== RPS19BP1 – Active regulator of SIRT1, Gallus gallus ==

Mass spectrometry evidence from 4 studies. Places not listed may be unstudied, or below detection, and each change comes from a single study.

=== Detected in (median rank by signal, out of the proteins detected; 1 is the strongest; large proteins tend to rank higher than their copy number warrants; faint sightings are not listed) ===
* DT40 cells  rank 1900 of 6100 (1 study)
* chondrogenic micromass culture  rank 2400 of 5900 (1 study)
* midbrain  rank 2600 of 5800 (1 study)

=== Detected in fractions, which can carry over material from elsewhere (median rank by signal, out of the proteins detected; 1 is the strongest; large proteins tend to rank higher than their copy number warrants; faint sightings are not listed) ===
* DT40 cells, chromatin  rank 1000 of 4200 (1 study)

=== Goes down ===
* day 15 vs day 1 of chondrogenic culture, in chondrogenic micromass cultures from chicken embryonic limb bud chondroprogenitor cells: quantified only in Day 1 (n=3)
* day 6 vs day 1 of chondrogenic culture, in chondrogenic micromass cultures from chicken embryonic limb bud chondroprogenitor cells: quantified only in Day 1 (n=3)